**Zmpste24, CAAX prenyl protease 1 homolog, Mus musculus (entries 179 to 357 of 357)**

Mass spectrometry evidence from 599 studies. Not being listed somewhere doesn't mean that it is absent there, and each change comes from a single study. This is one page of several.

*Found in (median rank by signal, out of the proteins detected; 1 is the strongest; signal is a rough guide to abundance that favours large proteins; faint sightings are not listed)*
immortalized macrophages  no. 2100 of 4900 (1 study)
neural retina  no. 2300 of 6200 (2 studies, 1900 to 2800)
saliva  no. 1600 of 2700 (1 study)
small intestine epithelium  no. 2000 of 4200 (2 studies, 1700 to 2200)
distal colon  no. 2300 of 6000 (1 study)
ML-1 cells  no. 2500 of 7000 (1 study)
soleus muscle  no. 2100 of 4800 (5 studies, 1000 to 2500)
induced regulatory T cells  no. 1900 of 3800 (1 study)
Hoxb8 progenitor cells  no. 2100 of 4800 (1 study)
skeletal muscle  no. 1800 of 3500 (12 studies, middle half 1500 to 2000)
small cell lung cancer cells  no. 2300 of 5700 (1 study)
left atrium  no. 2200 of 5300 (2 studies, 2100 to 2400)
retina  no. 2100 of 4800 (7 studies, 900 to 4600)
brainstem  no. 2200 of 5000 (2 studies, 2000 to 2400)
anterior presomitic mesoderm  no. 2700 of 7500 (1 study)
posterior presomitic mesoderm  no. 2700 of 7400 (1 study)
pancreatic epithelial cells  no. 2300 of 5400 (1 study)
cardiac outflow tract  no. 2500 of 6200 (1 study)
fetal liver HSPCs  no. 1900 of 3800 (1 study)
right atrium  no. 2400 of 5500 (2 studies, 2100 to 2600)
blood progenitor cells  no. 2900 of 8300 (1 study)
tibialis anterior muscle  no. 1500 of 2300 (2 studies, 1300 to 1800)
somites  no. 2800 of 7500 (1 study)
embryonic cerebral cortex  no. 2500 of 6200 (2 studies, 2400 to 2700)
heart  no. 2100 of 4400 (21 studies, middle half 1800 to 2400)
blood basophils  no. 2000 of 3700 (1 study)
intestine  no. 2500 of 6000 (4 studies, 560 to 3300)
muscle-tendon junction  no. 1900 of 3400 (1 study)
aortic root  no. 1600 of 2400 (1 study)
pluripotent stem cells  no. 2800 of 7000 (1 study)
mIMCD-3 cells  no. 2300 of 4700 (1 study)
embryonic stem cells  no. 2500 of 5300 (19 studies, middle half 2300 to 3000)
round spermatids  no. 2600 of 6100 (2 studies, 2300 to 3000)
cortical cultures  no. 2200 of 4200 (1 study)
spermatocytes  no. 2800 of 7000 (1 study)
pre-B cells  no. 1900 of 3000 (2 studies, 1700 to 2000)
activated splenocytes  no. 2400 of 5000 (1 study)
brain  no. 2600 of 6000 (29 studies, middle half 2200 to 3300)
spermatogonia  no. 2900 of 7300 (1 study)
testis  no. 2600 of 5500 (8 studies, middle half 1900 to 3000)
Pfa1 embryonic fibroblasts  no. 1800 of 2800 (1 study)
head  no. 2600 of 5800 (1 study)
neocortex  no. 2500 of 5100 (1 study)
naive CD4+ T cells  no. 1900 of 3100 (1 study)
pancreatic cancer cells  no. 2900 of 7100 (1 study)
left ventricle  no. 2400 of 4800 (5 studies, 1200 to 3100)
corpus callosum  no. 2500 of 5100 (2 studies, 2300 to 2800)
primary neurons  no. 3400 of 9200 (1 study)
small intestine  no. 2700 of 6000 (2 studies, 2500 to 3000)
mast cells  no. 2900 of 6600 (1 study)
prefrontal cortex  no. 2700 of 5600 (4 studies, 2400 to 3200)
lung tumor  no. 2500 of 5000 (2 studies, 2400 to 2600)
right ventricle  no. 2500 of 4900 (3 studies, 2400 to 2900)
primary myoblasts  no. 2500 of 5000 (2 studies, 1500 to 3600)
thalamus  no. 3400 of 8800 (1 study)
cerebral cortex  no. 3000 of 6800 (6 studies, 2200 to 4000)
cerebellum  no. 2800 of 6000 (7 studies, 1200 to 3900)
brown adipose tissue  no. 2600 of 5300 (6 studies, 770 to 3600)
subcutaneous white adipose tissue  no. 2800 of 6100 (3 studies, 2200 to 3800)
gastruloids  no. 2600 of 5000 (1 study)
striatum  no. 3000 of 6500 (5 studies, 2300 to 3200)
Paneth cells (Mus musculus with Salmonella enterica)  no. 2500 of 4600 (1 study)
cortical neurons  no. 2900 of 5800 (6 studies, 2200 to 3800)
BMA3.1A7 cells  no. 2900 of 5500 (1 study)
cortical cultures (Mus musculus with Human alphaherpesvirus 1)  no. 2500 of 4100 (1 study)
spinal cord  no. 2300 of 3300 (3 studies, 1800 to 2700)
cecum  no. 2600 of 4200 (1 study)
Paneth cells  no. 2700 of 4600 (1 study)
cultured hippocampal neurons  no. 2700 of 4400 (1 study)
mammary xenograft tumor (Homo sapiens with Mus musculus)  no. 3800 of 8100 (1 study)
hippocampus  no. 3400 of 6600 (14 studies, middle half 2700 to 3800)
pancreatic cancer organoids  no. 3100 of 5100 (1 study)
hypothalamus  no. 3600 of 6700 (4 studies, 3100 to 4000)
embryo head  no. 3700 of 7400 (1 study)
gonadal adipose tissue  no. 3500 of 6400 (1 study)
CGR8 cells  no. 3400 of 6000 (1 study)
large intestine  no. 3900 of 7300 (1 study)
cortex  no. 3800 of 6700 (1 study)
mini-oocytes  no. 3600 of 6000 (1 study)
bone marrow inflammatory monocytes  no. 4100 of 6700 (1 study)

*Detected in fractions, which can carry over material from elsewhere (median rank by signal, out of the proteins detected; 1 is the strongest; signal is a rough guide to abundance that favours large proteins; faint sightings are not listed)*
testis, extracellular vesicles  no. 34 of 500 (1 study)
bone marrow-derived dendritic cells, phagosomes  no. 170 of 2300 (1 study)
dental epithelium, cytoplasm  no. 120 of 790 (1 study)
spleen, integral membranes  no. 230 of 2200 (1 study)
lung, extracellular vesicles  no. 300 of 2600 (1 study)
kidney, integral membranes  no. 250 of 1700 (1 study)
mesothelial cells, membranes  no. 470 of 6000 (1 study)
dental epithelium, nucleus  no. 290 of 2000 (1 study)
bone marrow, membranes  no. 620 of 8500 (1 study)
primary myoblasts, cytoplasm  no. 420 of 3800 (1 study)
small intestinal epithelial cells, membranes  no. 570 of 6400 (1 study)
intestine, integral membranes  no. 330 of 1900 (1 study)
liver, membranes  no. 310 of 1600 (1 study)
J774 macrophages, light membranes  no. 440 of 3100 (1 study)
hepatic stellate cells, membranes  no. 560 of 3900 (1 study)
lung, integral membranes  no. 420 of 2200 (1 study)
urinary bladder, integral membranes  no. 390 of 1800 (1 study)
skeletal muscle, integral membranes  no. 320 of 1100 (1 study)
GT1-7 cells, light organelle pellet  no. 580 of 3500 (1 study)
brain microvessels, microvascular fragments  no. 940 of 9100 (1 study)
heart, integral membranes  no. 320 of 1100 (1 study)
embryonic fibroblasts, membranes  no. 640 of 3700 (1 study)
hepatic stellate cells, cytosol  no. 710 of 3100 (1 study)
C2C12 cells, cytoplasm  no. 1100 of 6900 (1 study)
mesothelial cells, cytosol  no. 720 of 2600 (1 study)
gastrocnemius muscle, soluble fraction  no. 960 of 4300 (1 study)
GT1-7 cells, mitochondria  no. 900 of 3400 (1 study)
brain, membranes  no. 1200 of 4600 (1 study)
brain, extracellular vesicles  no. 1100 of 3700 (1 study)
heart, membranes  no. 1300 of 4900 (1 study)
lung, nuclear extract  no. 2200 of 7400 (1 study)

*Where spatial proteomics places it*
endoplasmic reticulum  cortical neurons

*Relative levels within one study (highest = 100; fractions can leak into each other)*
left atrium 100, right atrium 94, right ventricle 40, left ventricle 31
liver 100, kidney 93, brain 54
kidney 100, lung 75, spleen 37, thymus 33
blastocyst 100, morula 71, 8-cell embryo 44, 4-cell embryo 11, down to late 2-cell embryo 9
cultured microglia 100, microglia 53, BV-2 cells 50
kidney 100, liver 92, brain 39
bone marrow 100, spleen 82, lung 81, kidney 67, down to skeletal muscle 37
dorsal root ganglion 100, paw skin 97, sciatic nerve 63, dorsal spinal cord 50
fractions of neural stem cells: whole 100, nucleus 84, cytosol 33
fractions of 4T1 cells: motile vesicles 100, 2800 g pellet 57, blebbisomes 40, large extracellular vesicles 16, down to small extracellular vesicles 3

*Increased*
8-cell embryo vs 4-cell embryo [mouse oocytes and preimplantation embryos]: 3.8× (n=3)
high-fat diet vs normal chow diet [aorta arch of adult male Ldlr-/- mice]: 2.1× (n=5)
blastocyst vs full-grown oocyte [blastocysts from C57BL/6J female x PWK/PhJ male mice, cultured in vitro from 8-cell embryos vs full-grown oocytes of C57BL/6J female mice]: quantified only in Blastocyst (n=2)
Compound 27 Elovl1 inhibitor (5 days) vs vehicle [cytoplasmic fraction of bone marrow cells from INR leukemic mice co-cultured with bone marrow endothelial cells]: 1.8× (n=3)
CD3/CD28 activation for 24 h vs non-stimulated, empty vector [primary CD4+ T cells from mice transduced with an empty vector]: 1.7× (n=4)
CD3/CD28 activation for 48 h vs non-stimulated, empty vector [primary CD4+ T cells from mice transduced with an empty vector]: 1.6× (n=4)
ZNG1 mutant vs wild type, both with Beng50 [cultured mouse cells with mutant ZNG1 vs cultured mouse cells with wild-type ZNG1]: 1.5× (n=4)
CYLD-deficient vs wild-type, day 3 of reprogramming [mouse embryonic fibroblasts and early iPSC colonies during reprogramming with Yamanaka factors]: 1.7× (n=3)
CYLD-deficient vs wild-type, day 4 of reprogramming [mouse embryonic fibroblasts and early iPSC colonies during reprogramming with Yamanaka factors]: 2× (n=3)
day 4 neutrophils vs day 0 progenitors, control cells [neutrophils differentiated from mouse Hoxb8 cells for 4 days vs mouse Hoxb8 cell-derived progenitors, before differentiation]: 6.5× (n=3)
DEN-induced tumor vs saline-treated liver [mitochondria isolated from liver of adult C3H/HeJ mice]: 1.6× (n=8)
DEN-induced tumor vs nontumor tissue of DEN-treated mice [mitochondria isolated from liver of adult C3H/HeJ mice]: 1.8× (n=9)
SEKI melanoma xenograft cachexia vs tumour-free controls, females [liver of BALB/c nude mice]: 1.5× (n=2)
high-fat diet with ethanol in drinking water vs untreated [peptidisc membrane protein library from liver of mice]: 3.4× (n=3)
hepatocyte-specific Atg7 knockout vs control [cytoplasmic fraction of livers from 3-month-old C57BL/6 mice]: 2.6×
hepatocyte Atg7 knockout with p62 S351A vs control [cytoplasmic fraction of livers from 3-month-old C57BL/6 mice]: 2.2×
hepatocyte Atg7 knockout with p62 T352A vs control [cytoplasmic fraction of livers from 3-month-old C57BL/6 mice]: 2.2×
IgE, IL-4 and IL-33 vs untreated [cultured primary mouse mast cells]: 2× (n=4)
day 21 vs day 7 of osteogenic differentiation [matrix vesicles isolated from extracellular matrix of MC3T3-E1 mouse osteoblast cultures]: 1.8× (n=3)
osmotic stress (sucrose 450 mosm/L, 24 h) vs control medium, both mock transfected [mouse embryonic fibroblast (MEF) cells]: 1.7× (n=5)
morula vs 8-cell embryo [mouse oocytes and pre-implantation embryos, zona pellucida removed]: quantified only in Morula (n=2)
morula vs 8-cell embryo [mouse oocytes and preimplantation embryos]: 1.6× (n=3)
beta-cell Atg7 knockout vs littermate control [islets of Langerhans from young adult mice]: 1.6× (n=3)
Ddx41 KI/KI knock-in vs wild type [retina of mice]: 1.8× (n=3)
Pkp2 conditional knockout vs control [right ventricle of mice]: 1.4× (n=5)
zygotene vs leptotene spermatocytes [sorted male germ cells from mouse testis]: 1.6× (n=3)
human aromatase overexpression (AROM+) vs wild type [testis of 11-month-old male mice]: 1.9× (n=3)

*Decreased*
obese vs lean mice, ultracentrifugation-isolated AdEVs [adipocyte-derived extracellular vesicles from epididymal white adipose tissue of male C57BL/6J mice, isolated by ultracentrifugation]: 2.3× (n=4)
Tmed10 knockout vs non-targeting control sgRNA [anti-CD3-activated CD8 T cells from spleens of OT-I/Cas9 mice, expanded in culture]: 1.5× (n=6)
smooth muscle-specific LRP1 knockout vs wild type [superior mesenteric artery of 14-week-old mice]: 2× (n=4)

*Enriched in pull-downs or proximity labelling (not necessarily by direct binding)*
astrocyte TurboID endfoot pull-down vs tdTomato control pull-down, both PBS-injected [streptavidin pull-downs of biotinylated proteins from isolated cortical blood vessels of adult mice with astrocyte-specific AAV expression]: 3.8× (n=3)
HRP-coated E. coli phagosome labeling vs unlabeled E. coli control [phagosome lumen proximity-labeling pull-downs from immortalized mouse bone marrow-derived macrophages]: quantified only in HRP E. coli (n=3)
photocatalyst CAT-S labeling vs no-catalyst control [streptavidin pull-downs of mitochondrial proximity-labeled proteins from dissociated kidney cells of healthy C57BL/6 mice]: 2.2× (n=3)

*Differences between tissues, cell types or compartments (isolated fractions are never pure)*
MoVes vs small EVs [extracellular vesicles from mouse 4T1 breast cancer cells]: 39× higher (n=3)
MoVes vs large EVs [extracellular vesicles from mouse 4T1 breast cancer cells]: 5.3× higher (n=3)
brain capillary fraction vs whole brain lysate [Mus musculus]: 4.8× higher (n=4)
isolated brain endothelial cells vs full brain tissue [Mus musculus]: 4.5× higher (n=4)
cerebellum vs hippocampus, males [Mus musculus synaptic membranes]: 1.8× higher (n=4)
cerebellum vs frontal cortex [Mus musculus]: 1.6× higher (n=8)
cTECs vs mTECs [Mus musculus]: 1.6× higher (n=3)
dorsal spinal cord vs dorsal root ganglia [Mus musculus]: 2× lower (n=6)
BFP-positive vs reporter-negative cells [FACS-sorted cells from mouse embryonic stem cell-derived gastruloids]: 1.5× lower (n=3)
kidney vs brain [Mus musculus]: 1.7× higher (n=2)
kidney vs brain [Mus musculus]: 2.5× higher (n=2)
left atrium vs left ventricle [heart tissue of mice]: 3.2× higher (n=3)
liver vs brain [Mus musculus]: 1.9× higher (n=2)
liver vs brain [Mus musculus]: 2.3× higher (n=2)
lung vs liver, ZT7 [Mus musculus nuclear extract]: 1.8× higher (n=3)
nucleus vs cytosol [mouse neural stem cells]: 2.3× higher (n=4)
sorted mast cells vs total peritoneal exudate cells [Mus musculus]: 1.7× higher (n=6)
right atrium vs right ventricle [heart tissue of mice]: 2.3× higher (n=3)
TIS vs parental cell lysate [Mus musculus T-cell blasts]: 1.8× lower (n=3)
TIS vs parental cell lysate [Mus musculus T-cell blasts]: 3.9× lower (n=3)
exosomes vs parental cell lysate [Mus musculus T-cell blasts]: 1.7× lower (n=3)
tendon vs central muscle [soleus muscle of mice, dissected into parts]: 2.6× higher (n=4)
tendon vs muscle-tendon junction [soleus muscle of mice, dissected into parts]: 2.3× higher (n=4)

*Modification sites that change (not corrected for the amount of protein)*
S244 phosphorylation (Q80W54): human ULK1 re-expression vs vector control, both starved in HBSS [ULK1/ULK2 double knockout mouse embryonic fibroblasts]: 37× higher (n=5)